**Drosophila melanogaster CT25774 CG8997 protein**

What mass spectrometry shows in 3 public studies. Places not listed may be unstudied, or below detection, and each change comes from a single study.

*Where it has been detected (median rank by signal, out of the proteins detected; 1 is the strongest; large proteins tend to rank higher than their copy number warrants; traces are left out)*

* larva [rank 1100 of 5100 (2 studies, 220 to 1900)]
* prepupa [rank 1700 of 6900 (1 study)]

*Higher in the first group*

* heterozygous tim14 mutation vs mtDNA mutator alone — whole third instar Drosophila melanogaster larvae — 3.5× (n=4)

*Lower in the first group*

* P. entomophila infection (16 h) vs uninfected — dissected guts of adult male Drosophila melanogaster — quantified only in male uninfected (n=5)
* P. entomophila infection (16 h) vs uninfected — dissected guts of adult female Drosophila melanogaster — quantified only in female uninfected (n=5)